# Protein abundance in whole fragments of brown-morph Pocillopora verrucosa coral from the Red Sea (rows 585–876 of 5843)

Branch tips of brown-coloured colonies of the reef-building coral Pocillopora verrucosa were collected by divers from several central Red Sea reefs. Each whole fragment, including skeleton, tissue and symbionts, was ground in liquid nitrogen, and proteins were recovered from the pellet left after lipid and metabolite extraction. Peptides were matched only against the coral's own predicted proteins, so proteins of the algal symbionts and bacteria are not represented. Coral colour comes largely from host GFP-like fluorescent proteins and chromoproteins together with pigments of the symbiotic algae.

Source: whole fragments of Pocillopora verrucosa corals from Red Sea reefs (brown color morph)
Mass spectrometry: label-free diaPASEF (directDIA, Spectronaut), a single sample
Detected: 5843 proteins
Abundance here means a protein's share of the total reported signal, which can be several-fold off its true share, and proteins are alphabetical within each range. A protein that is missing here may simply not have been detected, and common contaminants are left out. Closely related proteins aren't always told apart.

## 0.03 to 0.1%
Pver_g18228.t1, DBH-like monooxygenase protein 2 homolog (EC 1.14.17.-)
Pver_g4167.t1, Uncharacterized protein
Pver_g7510.t1, Hemicentin-2
Pver_g7601.t1, Epsilon-sarcoglycan (Epsilon-SG)
Pver_g8360.t1, Protocadherin-like protein

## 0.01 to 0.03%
Pver_g100.t1, Ras-related C3 botulinum toxin substrate 1 (EC 3.6.5.2) (p21-Rac1)
Pver_g1001.t2, Hippocalcin-like protein 1 (Calcium-binding protein BDR-1) (HLP2) (Visinin-like protein 3) (VILIP-3)
Pver_g1003.t1, Tenascin-X (TN-X) (Hexabrachion-like protein)
Pver_g10055.t1, Actin-binding LIM protein 1 (abLIM-1) (Actin-binding LIM protein family member 1)
Pver_g10073.t2, FK506-binding protein 15 (FKBP-15) (133 kDa FK506-binding protein) (133 kDa FKBP) (FKBP-133) (WASP and FKBP-like) (WAFL)
Pver_g10101.t1, NAD(P) transhydrogenase, mitochondrial (EC 7.1.1.1) (Nicotinamide nucleotide transhydrogenase)
Pver_g10107.t2, Dynein heavy chain 3, axonemal (Axonemal beta dynein heavy chain 3) (HsADHC3) (Ciliary dynein heavy chain 3) (Dnahc3-b)
Pver_g10151.t1, Protein DEK
Pver_g10237.t1
Pver_g10263.t1, Uncharacterized protein
Pver_g10397.t1, 60S ribosomal protein L23 (60S ribosomal protein L17) (Large ribosomal subunit protein uL14)
Pver_g10484.t1, Prostamide/prostaglandin F synthase (Prostamide/PG F synthase) (Prostamide/PGF synthase) (EC 1.11.1.20) (Peroxiredoxin-like 2B)
Pver_g10492.t1, Guanine nucleotide-binding protein subunit beta (pfGbeta1) (G protein subunit beta-1)
Pver_g10638.t1, RalBP1-associated Eps domain-containing protein 2 (Partner of RalBP1) (RalBP1-interacting protein 2)
Pver_g10723.t2
Pver_g10731.t1, Acylamino-acid-releasing enzyme (AARE) (EC 3.4.19.1) (Acyl-peptide hydrolase) (APH) (Acylaminoacyl-peptidase)
Pver_g10733.t1, Translocon-associated protein subunit delta (TRAP-delta) (Signal sequence receptor subunit delta) (SSR-delta)
Pver_g10756.t1, Uncharacterized protein
Pver_g10780.t2, Ral GTPase-activating protein subunit alpha-2 (250 kDa substrate of Akt) (AS250) (p220)
Pver_g1092.t1_g1093.t1, A disintegrin and metalloproteinase with thrombospondin motifs 7 (ADAM-TS 7) (ADAM-TS7) (ADAMTS-7) (EC 3.4.24.-) (COMPase)
Pver_g10921.t1, Endoribonuclease Dicer (EC 3.1.26.3)
Pver_g11009.t2, GRB10-interacting GYF protein 1 (PERQ amino acid-rich with GYF domain-containing protein 1)
Pver_g11065.t1, Protein enabled homolog (NPC-derived proline-rich protein 1) (NDPP-1)
Pver_g11208.t1, Endoplasmic reticulum resident protein 29 (ERp29)
Pver_g11236.t1, Equistatin
Pver_g11482.t2, Mucin-like protein
Pver_g11619.t1
Pver_g11774.t1, Uncharacterized protein
Pver_g11969.t1, Blastula protease 10 (EC 3.4.24.-)
Pver_g12004.t1, Paired amphipathic helix protein Sin3a (Histone deacetylase complex subunit Sin3a) (Transcriptional corepressor Sin3a)
Pver_g1201.t1, High mobility group protein B3 (High mobility group protein 2a) (HMG-2a) (High mobility group protein 4) (HMG-4)
Pver_g12085.t1, Crustapain (EC 3.4.22.-) (NsCys)
Pver_g12096.t1, Predicted protein
Pver_g12202.t1, Zinc finger MYND domain-containing protein 10
Pver_g12275.t1, Tauropine dehydrogenase (TaDH) (EC 1.5.1.23) (NAD: tauropine oxidoreductase)
Pver_g12483.t1, Calmodulin (CaM)
Pver_g12516.t1, Arylsulfatase B (ASB) (EC 3.1.6.12) (N-acetylgalactosamine-4-sulfatase) (G4S)
Pver_g12530.t1, Collagen alpha-3(VI) chain
Pver_g12531.t1, Collagen alpha-6(VI) chain
Pver_g12578.t1, Small glutamine-rich tetratricopeptide repeat-containing protein beta (Beta-SGT) (Small glutamine-rich protein with tetratricopeptide repeats 2)
Pver_g12586.t1, Sodium/potassium-transporting ATPase subunit beta (Sodium/potassium-dependent ATPase beta subunit)
Pver_g12633.t1
Pver_g1267.t1, 60S ribosomal protein L13a (Transplantation antigen P198) (Tum-P198 antigen)
Pver_g1273.t1, E3 ubiquitin-protein ligase parkin (EC 2.3.2.31) (Parkin RBR E3 ubiquitin-protein ligase)
Pver_g12780.t1, FK506-binding protein 2 (EC 5.2.1.8) (Peptidyl-prolyl cis-trans isomerase) (PPIase) (Rotamase)
Pver_g12785.t1, Thrombospondin type-1 domain-containing protein 7A
Pver_g12787.t1, 60S acidic ribosomal protein P2
Pver_g12839.t1, Replication protein A 70 kDa DNA-binding subunit (RP-A p70) (Replication factor A protein 1) (RF-A protein 1)
Pver_g12897.t1, Mitochondrial fission 1 protein (FIS1 homolog) (rFis1) (Tetratricopeptide repeat protein 11) (TPR repeat protein 11)
Pver_g12916.t1, Cilia- and flagella-associated protein 20
Pver_g12922.t2, Alpha-1B adrenergic receptor (Alpha-1B adrenoreceptor) (Alpha-1B adrenoceptor)
Pver_g12928.t1, Dynein light chain roadblock-type 2 (Dynein light chain 2B, cytoplasmic)
Pver_g12957.t1, Predicted protein
Pver_g1296.t1, Alpha-actinin (F-actin cross-linking protein) (allergen Der f 24)
Pver_g13008.t1, Basement membrane-specific heparan sulfate proteoglycan core protein (HSPG) (Perlecan) (PLC)
Pver_g1308.t1
Pver_g13084.t1, Uncharacterized protein
Pver_g13092.t1, Ferritin, middle subunit (Ferritin M) (EC 1.16.3.1)
Pver_g13309.t1, Dihydropyrimidinase-related protein 3 (DRP-3) (Collapsin response mediator protein 4) (CRMP-4) (TOAD-64/Ulip/CRMP) (TUC-4b)
Pver_g13330.t1, Coagulation factor V (Activated protein C cofactor)
Pver_g1334.t1
Pver_g13381.t1
Pver_g13548.t1, Elongation factor 2 (EF-2)
Pver_g13551.t1, Uncharacterized protein
Pver_g13807.t1, Pancreatic triacylglycerol lipase (PL) (PTL) (Pancreatic lipase) (EC 3.1.1.3)
Pver_g13849.t1, Fascin (Singed-like protein)
Pver_g13942.t1, Serine--tRNA ligase, cytoplasmic (EC 6.1.1.11) (62 kDa RNA-binding protein) (Seryl-tRNA synthetase) (SerRS) (Seryl-tRNA(Ser/Sec) synthetase)
Pver_g13953.t1, Nucleoside diphosphate kinase (NDK) (NDP kinase) (EC 2.7.4.6)
Pver_g1396.t1, Calcyphosin-like protein
Pver_g14011.t1, Tumor protein D54 (Tumor protein D52-like 2)
Pver_g14217.t1, Proproteinase E (Procarboxypeptidase A complex component III) (Procarboxypeptidase A-S6 subunit III) (PROCPA-S6 III)
Pver_g14291.t2, Death domain-containing protein
Pver_g14327.t1, Cytoplasmic dynein 1 intermediate chain 2 (Cytoplasmic dynein intermediate chain 2) (Dynein intermediate chain 2, cytosolic) (DH IC-2)
Pver_g14390.t1, DnaJ homolog subfamily B member 2 (Heat shock 40 kDa protein 3) (Heat shock protein J1) (HSJ-1)
Pver_g14467.t1, Titin (EC 2.7.11.1) (Connectin)
Pver_g14714.t1, EKC/KEOPS complex subunit TPRKB (PRPK-binding protein) (TP53RK-binding protein)
Pver_g14804.t1, Choline transporter-like protein 4 (Solute carrier family 44 member 4)
Pver_g1489.t1, Tubulin alpha-1A chain (Alpha-tubulin 3) (Tubulin B-alpha-1) (Tubulin alpha-3 chain)
Pver_g14954.t1, PRKC apoptosis WT1 regulator protein (Prostate apoptosis response 4 protein) (Par-4)
Pver_g14955.t1
Pver_g15167.t1
Pver_g15189.t1, Small nuclear ribonucleoprotein Sm D2 (Sm-D2) (snRNP core protein D2)
Pver_g15243.t1, GFP-like fluorescent chromoprotein amFP486
Pver_g15311.t1
Pver_g15314.t1
Pver_g15403.t2, ZP domain-containing protein
Pver_g15490.t1, Uncharacterized skeletal organic matrix protein 8 (Uncharacterized SOMP-8)
Pver_g15646.t1
Pver_g15654.t1, Ras-like GTP-binding protein RHO
Pver_g15680.t1, Electron transfer flavoprotein subunit beta (Beta-ETF)
Pver_g15990.t1, C-1-tetrahydrofolate synthase, cytoplasmic (C1-THF synthase)
Pver_g16112.t1, DELTA-alicitoxin-Pse2b (DELTA-ALTX-Pse2b) (Toxin PsTX-60B) (PTX60B)
Pver_g16117.t1, Cell surface glycoprotein 1 (Outer layer protein B) (S-layer protein 1)
Pver_g16157.t1, V-type proton ATPase catalytic subunit A isoform 2 (V-ATPase subunit A 2) (EC 7.1.2.2) (V-ATPase 69 kDa subunit 2) (Vacuolar proton pump subunit alpha 2)
Pver_g16274.t1, VWFA domain-containing protein
Pver_g16361.t1, Protein disulfide-isomerase 2 (EC 5.3.4.1) (PDI 1) (Prolyl 4-hydroxylase subunit beta-2)
Pver_g16649.t1, Uncharacterized protein
Pver_g16734.t1, C-type lectin domain-containing protein
Pver_g17126.t1, Collagen alpha-2(I) chain (Alpha-2 type I collagen)
Pver_g17349.t1, Universal stress protein A-like protein
Pver_g17475.t1, Apoptosis-inducing factor 2 (EC 1.-.-.-)
Pver_g1749.t1, Plasminogen activator inhibitor 1 RNA-binding protein (PAI1 RNA-binding protein 1) (PAI-RBP1) (SERPINE1 mRNA-binding protein 1)
Pver_g17555.t1, 40S ribosomal protein S2
Pver_g17802.t2, Superoxide dismutase
Pver_g17842.t2, Renin receptor
Pver_g17880.t1, Titin (EC 2.7.11.1) (Connectin) (Rhabdomyosarcoma antigen MU-RMS-40.14)
Pver_g18199.t1, Endothelial differentiation-related factor 1 homolog (EDF-1)
Pver_g18401.t2, Hemicentin-2
Pver_g18433.t2, Sulfatase-modifying factor 1
Pver_g18639.t1, Argininosuccinate synthase (EC 6.3.4.5) (Citrulline--aspartate ligase)
Pver_g18766.t1
Pver_g18767.t1
Pver_g18780.t1, Tubulin-folding cofactor B (Cytoskeleton-associated protein 1) (Cytoskeleton-associated protein CKAPI) (Tubulin-specific chaperone B)
Pver_g18811.t1, Selenoprotein W (SelW)
Pver_g18992.t1, Nicotinate phosphoribosyltransferase
Pver_g19216.t1, Serine/threonine-protein kinase 3 (EC 2.7.11.1) (Mammalian STE20-like protein kinase 2) (MST-2) (STE20-like kinase MST2) (Serine/threonine-protein kinase Krs-1)
Pver_g1927.t1, Ras-related protein Rab6 (Protein warthog)
Pver_g193.t2, Vacuolar protein sorting-associated protein 29 (Vesicle protein sorting 29)
Pver_g19374.t1, Hemicentin-2
Pver_g201.t1, SWI/SNF-related matrix-associated actin-dependent regulator of chromatin subfamily B member 1
Pver_g2017.t1, Transposon Ty3-I Gag-Pol polyprotein
Pver_g2034.t1, Ras-related protein Rab-21
Pver_g20346.t1, Tyrosine kinase receptor Cad96Ca
Pver_g20768.t1, Far upstream element-binding protein 2 (FUSE-binding protein 2) (KH type-splicing regulatory protein) (KSRP) (Zipcode-binding protein 2)
Pver_g2102.t1, Plexin domain-containing protein 2
Pver_g21070.t1, Putative outer membrane protein NMB0088
Pver_g2120.t1, Ankyrin-2 (ANK-2) (Ankyrin-B) (Brain ankyrin)
Pver_g2271.t1, Calcium-regulated heat-stable protein 1 (Calcium-regulated heat-stable protein of 24 kDa) (CRHSP-24)
Pver_g22740.t1, PDZ domain-containing protein 7
Pver_g22815.t2, Oxidoreductase NAD-binding domain-containing protein 1 (EC 1.-.-.-)
Pver_g22890.t1, Protein quaking-B (Quaking-related protein)
Pver_g22987.t2, Nucleolar RNA helicase 2 (EC 3.6.4.13) (DEAD box protein 21) (Gu-alpha) (Nucleolar RNA helicase Gu) (Nucleolar RNA helicase II) (RH II/Gu)
Pver_g22990.t1, Heterogeneous nuclear ribonucleoprotein A/B (hnRNP A/B) (CArG-binding factor-A) (CBF-A)
Pver_g23064.t2, Uncharacterized protein
Pver_g23097.t1, 60S ribosomal protein L21 (Large ribosomal subunit protein eL21)
Pver_g23248.t1, 40S ribosomal protein S17
Pver_g2379.t1, Cartilage matrix protein (Matrilin-1)
Pver_g24044.t1, Histone H1.0 (Histone H1(0)) (Histone H5)
Pver_g2511.t1, WASH complex subunit 1 (WAS protein family homolog 1)
Pver_g2551.t1, Uncharacterized protein
Pver_g2564.t1
Pver_g25691.t1, Prostaglandin E synthase 3 (EC 5.3.99.3) (Cytosolic prostaglandin E2 synthase) (cPGES)
Pver_g25697.t1, Uncharacterized protein
Pver_g25698.t1, Uncharacterized protein
Pver_g25714.t1, Heterogeneous nuclear ribonucleoprotein H (hnRNP H)
Pver_g25715.t1, Caspase-3 (CASP-3) (EC 3.4.22.56) (Apopain) (Cysteine protease CPP32) (CPP-32) (IRP) (LICE) (Protein Yama) (SREBP cleavage activity 1) (SCA-1)
Pver_g25776.t1, Transferrin
Pver_g25789.t1, Uncharacterized protein
Pver_g25904.t2
Pver_g25917.t1, Endophilin-A2 (Endophilin-2) (SH3 domain protein 2B) (SH3 domain-containing GRB2-like protein 1) (SH3p8)
Pver_g26032.t1, Calmodulin (CaM)
Pver_g2605.t1, ADP-ribosylation factor GTPase-activating protein 3 (ARF GAP 3)
Pver_g26070.t1, Putative glycosyl hydrolase ecdE (EC 3.2.1.-) (Echinocandin B biosynthetic cluster protein E)
Pver_g26224.t1, Prostaglandin reductase 2 (PRG-2) (EC 1.3.1.48) (15-oxoprostaglandin 13-reductase)
Pver_g26328.t1, FERM domain-containing protein 5
Pver_g26400.t1, Arginine kinase (AK) (EC 2.7.3.3)
Pver_g26448.t2, Protein scribble homolog (Scribble1)
Pver_g26606.t1, Uncharacterized protein
Pver_g26676.t1, Uncharacterized protein
Pver_g2686.t2, CUB and peptidase domain-containing protein 2
Pver_g2867.t1
Pver_g2952.t1, Uncharacterized protein
Pver_g2971.t1, Tenascin-X (TN-X) (Hexabrachion-like protein)
Pver_g2984.t1, 60S ribosomal protein L3 (HIV-1 TAR RNA-binding protein B) (TARBP-B) (Large ribosomal subunit protein uL3)
Pver_g2985.t1, NADH dehydrogenase [ubiquinone] 1 beta subcomplex subunit 10-B
Pver_g3177.t1, Heat shock protein HSP 90-alpha (Heat shock 86 kDa) (HSP 86) (HSP86)
Pver_g3230.t1, Protein NDRG1 (N-myc downstream-regulated gene 1 protein) (Protein Ndr1)
Pver_g325.t1, 60S ribosomal protein L10a (CSA-19) (Large ribosomal subunit protein uL1) (Neural precursor cell expressed developmentally down-regulated protein 6) (NEDD-6)
Pver_g3268.t1, Carboxypeptidase B (EC 3.4.17.2)
Pver_g3270.t1, Carboxypeptidase A1 (EC 3.4.17.1)
Pver_g329.t1, von Willebrand factor A domain-containing protein 2
Pver_g3296.t1, WD repeat-containing protein 7 (TGF-beta resistance-associated protein TRAG)
Pver_g3310.t2, F-actin-capping protein subunit alpha-2 (CapZ alpha-2)
Pver_g3327.t1, Lipase ZK262.3 (EC 3.1.1.-)
Pver_g3364.t1
Pver_g3373.t1, Calponin-1 (Calponin, smooth muscle)
Pver_g3383.t1
Pver_g3399.t1
Pver_g34.t1, Coactosin-like protein
Pver_g3417.t1, Aldehyde dehydrogenase, mitochondrial (EC 1.2.1.3) (ALDH class 2) (ALDH-E2) (ALDHI)
Pver_g3459.t1, Uncharacterized protein
Pver_g347.t1, Cell wall protein PRY3 (Pathogenesis-related protein 3)
Pver_g3602.t1, Zinc metalloproteinase nas-15 (EC 3.4.24.-) (Nematode astacin 15)
Pver_g3655.t1, Dickkopf-related protein 3 (Dickkopf-3) (Dkk-3) (hDkk-3)
Pver_g3719.t1, Coronin-6 (Coronin-like protein E) (Clipin-E)
Pver_g3840.t1, CUB and peptidase domain-containing protein 1
Pver_g3891.t1, Sorting nexin-2 (Transformation-related gene 9 protein) (TRG-9)
Pver_g3925.t1, Mucin-like protein
Pver_g3934.t1, MAP kinase-activating death domain protein (Rab3 GDP/GTP exchange factor)
Pver_g4.t1, Uromodulin (Tamm-Horsfall urinary glycoprotein) (THP)
Pver_g4007.t1, Aspartate--tRNA ligase, cytoplasmic (EC 6.1.1.12) (Aspartyl-tRNA synthetase) (AspRS)
Pver_g4039.t2, Puromycin-sensitive aminopeptidase (PSA) (EC 3.4.11.14) (Cytosol alanyl aminopeptidase) (AAP-S)
Pver_g4043.t2, Deoxyribonuclease-1 (EC 3.1.21.1) (Deoxyribonuclease I) (DNase I) (Dornase alfa)
Pver_g447.t1, Uncharacterized protein
Pver_g4491.t1, 50 kDa hatching enzyme (HE) (HEZ) (EC 3.4.24.12) (Envelysin) (Sea-urchin-hatching proteinase)
Pver_g4502.t1, Plasminogen (EC 3.4.21.7)
Pver_g457.t1
Pver_g4624.t1, Inorganic pyrophosphatase (EC 3.6.1.1) (Nucleosome-remodeling factor 38 kDa subunit) (Pyrophosphate phospho-hydrolase) (PPase)
Pver_g464.t1, Collagen alpha-1(XXII) chain
Pver_g470.t1, V-type proton ATPase subunit E (V-ATPase subunit E) (V-ATPase 26 kDa subunit) (Vacuolar proton pump subunit E)
Pver_g4705.t1, 60S ribosomal protein L24
Pver_g4781.t2, Tropomyosin (allergen Eri s 1.0101)
Pver_g4814.t1
Pver_g4858.t1
Pver_g5021.t1, Palmitoyl-protein thioesterase 1 (PPT-1) (EC 3.1.2.22) (Palmitoyl-protein hydrolase 1)
Pver_g5042.t2, BHLH domain-containing protein
Pver_g5082.t1, Prefoldin subunit 6 (Protein Ke2)
Pver_g5136.t2, Stromal cell-derived factor 2 (SDF-2)
Pver_g5165.t1, D-galactoside-specific lectin (Sea urchin egg lectin) (SUEL)
Pver_g5175.t1, Kinesin-like protein KIF1C
Pver_g521.t1, Nuclease EXOG, mitochondrial (EC 3.1.30.-) (Endonuclease G-like 1) (Endo G-like 1)
Pver_g5224.t1, Proteasome subunit alpha type-1 (EC 3.4.25.1)
Pver_g5265.t1, Actin-related protein 2-A (Actin-like protein 2-A)
Pver_g5336.t1, 40S ribosomal protein S5 (Small ribosomal subunit protein uS7)
Pver_g5339.t1, Actin-related protein 2/3 complex subunit 5 (Arp2/3 complex 16 kDa subunit) (p16-ARC)
Pver_g5360.t1, Adhesion G protein-coupled receptor L1 (Calcium-independent alpha-latrotoxin receptor 1) (CIRL-1) (Latrophilin-1) (Lectomedin-2)
Pver_g5396.t1
Pver_g54.t1, DBH-like monooxygenase protein 1 homolog (EC 1.14.17.-)
Pver_g5484.t2, Uncharacterized protein
Pver_g5547.t1, BolA-like protein 1
Pver_g5855.t2
Pver_g5878.t1, Neurexin-2 (Neurexin II-alpha) (Neurexin-2-alpha)
Pver_g5881.t1, Tektin-2 (Tektin-t) (Testicular tektin)
Pver_g5941.t1, Collagen alpha-1(IV) chain
Pver_g6069.t1, Tyrosine-protein phosphatase non-receptor type 11 (EC 3.1.3.48) (SH-PTP2) (cSH-PTP2)
Pver_g6116.t1, 60S ribosomal protein L36
Pver_g6187.t1, Collagen alpha chain CG42342
Pver_g6195.t1, Vesicle-associated membrane protein-associated protein B/C (VAMP-B/VAMP-C) (VAMP-associated protein B/C) (VAP-B/VAP-C)
Pver_g6198.t1, Collagen alpha chain CG42342
Pver_g6203.t1, Serine/arginine-rich splicing factor 1A (Splicing factor, arginine/serine-rich 1) (Splicing factor, arginine/serine-rich 1A)
Pver_g6246.t1, Uncharacterized protein
Pver_g6422.t2, Agrin
Pver_g6636.t1, NADH-cytochrome b5 reductase 3 (B5R) (Cytochrome b5 reductase) (EC 1.6.2.2) (Diaphorase-1)
Pver_g6651.t1, Glycogen phosphorylase (EC 2.4.1.1)
Pver_g6717.t1, GDP-mannose 4,6 dehydratase (EC 4.2.1.47) (GDP-D-mannose dehydratase) (GMD)
Pver_g6744.t1, RNA-binding protein 1
Pver_g6752.t1, Leucine-rich repeat and WD repeat-containing protein 1 (ORC-associated protein) (ORCA) (Origin recognition complex-associated protein)
Pver_g6947.t1, CB1 cannabinoid receptor-interacting protein 1 (CRIP-1)
Pver_g7038.t1, ATP synthase subunit O, mitochondrial (ATP synthase peripheral stalk subunit OSCP) (Oligomycin sensitivity conferral protein) (OSCP)
Pver_g7108.t2, Anamorsin homolog (Fe-S cluster assembly protein DRE2 homolog)
Pver_g7115.t1, NEDD8 (Neddylin) (Ubiquitin-like protein Nedd8)
Pver_g7128.t1, Protein dpy-30 homolog (Dpy-30-like protein) (Dpy-30L)
Pver_g7155.t1, S-methyl-5'-thioadenosine phosphorylase (EC 2.4.2.28) (5'-methylthioadenosine phosphorylase) (MTA phosphorylase) (MTAP) (MTAPase)
Pver_g7237.t1, LYR motif-containing protein 4
Pver_g728.t1, Poly(U)-specific endoribonuclease-C (EC 3.1.-.-) (Protein endoU-C) (Uridylate-specific endoribonuclease-C)
Pver_g7288.t2, Ankyrin-3 (ANK-3) (Ankyrin-G)
Pver_g7351.t1.1.5de5ca18, Splicing regulatory glutamine/lysine-rich protein 1 (Serine/arginine-rich-splicing regulatory protein 86) (SRrp86) (Splicing factor, arginine/serine-rich 12)
Pver_g740.t1
Pver_g741.t1, MOXD1 homolog 2
Pver_g7461.t1, FZ domain-containing protein
Pver_g7577.t1, Isocitrate lyase (ICL) (EC 4.1.3.1) (Isocitrase) (Isocitratase)
Pver_g7742.t1, Low affinity immunoglobulin epsilon Fc receptor (Fc-epsilon-RII) (Lymphocyte IgE receptor) (CD antigen CD23)
Pver_g787.t1
Pver_g7966.t1.1.5de5ca28, Nucleolar protein 56 (Nucleolar protein 5A)
Pver_g7985.t1, Protein DD3-3
Pver_g80.t1, Protein CREG2 (Cellular repressor of E1A-stimulated genes 2)
Pver_g8088.t1, G-protein-signaling modulator 1 (Activator of G-protein signaling 3)
Pver_g8148.t1, ZP domain-containing protein
Pver_g8194.t1
Pver_g8441.t1, Friend leukemia integration 1 transcription factor (Proto-oncogene Fli-1)
Pver_g8658.t1, Uncharacterized protein
Pver_g8691.t2, Heterogeneous nuclear ribonucleoprotein U-like protein 1 (Adenovirus early region 1B-associated protein 5) (E1B-55 kDa-associated protein 5) (E1B-AP5)
Pver_g8723.t1, Pikachurin (EGF-like, fibronectin type-III and laminin G-like domain-containing protein)
Pver_g8729.t2, Mitogen-activated protein kinase 14 (MAP kinase 14) (MAPK 14) (EC 2.7.11.24) (CRK1) (Mitogen-activated protein kinase p38 alpha) (MAP kinase p38 alpha)
Pver_g9112.t1, Spectrin alpha chain, non-erythrocytic 1 (Alpha-II spectrin) (Fodrin alpha chain)
Pver_g9125.t1.1.5de5ca45
Pver_g9126.t1, Uncharacterized protein
Pver_g9155.t1, Pyruvate carboxylase, mitochondrial (EC 6.4.1.1) (Pyruvic carboxylase) (PCB)
Pver_g923.t1, Very long-chain specific acyl-CoA dehydrogenase, mitochondrial (VLCAD) (EC 1.3.8.9)
Pver_g9330.t2, Anoctamin-8 (Transmembrane protein 16H)
Pver_g9380.t2, Peptidyl-prolyl cis-trans isomerase B (PPIase B) (EC 5.2.1.8) (Cyclophilin B) (Rotamase B) (S-cyclophilin) (SCYLP)
Pver_g946.t1, Cdc42-interacting protein 4 homolog (Thyroid receptor-interacting protein 10 homolog)
Pver_g9466.t2, Uncharacterized protein
Pver_g9538.t1, GMP reductase 2 (GMPR 2) (EC 1.7.1.7) (Guanosine 5'-monophosphate oxidoreductase 2) (Guanosine monophosphate reductase 2)
Pver_g958.t1
Pver_g9596.t1, rRNA 2'-O-methyltransferase fibrillarin (EC 2.1.1.-) (Histone-glutamine methyltransferase)
Pver_g9713.t1, Amyloid-beta A4 protein (ABPP) (APP) (Alzheimer disease amyloid A4 protein homolog) (Amyloid precursor protein) (Amyloid-beta precursor protein)
Pver_g9723.t1, Uncharacterized protein
Pver_g980.t1, Protein kinase C-binding protein NELL2
Pver_g9904.t1, Phosphoglycerate kinase 2 (EC 2.7.2.3) (Phosphoglycerate kinase, testis specific)
Pver_g9906.t1, cAMP-dependent protein kinase catalytic subunit 1 (PKA C) (EC 2.7.11.11) (Protein kinase DC0)
Pver_g9910.t1, Uncharacterized protein
Pver_g9936.t1, Golgi apparatus protein 1 (Cysteine-rich fibroblast growth factor receptor)
Pver_g9968.t1, Mitochondrial pyruvate carrier 1 (Brain protein 44-like protein)
Pver_novel_model_517_5de57afd, Papilin
Pver_novel_model_553_5de57afd, Carbonic anhydrase 2 (EC 4.2.1.1) (Carbonate dehydratase II) (Carbonic anhydrase II) (CA-II)
Pver_split_gene_g11177-g11177.t1-m427, Riboflavin-binding protein (RBP)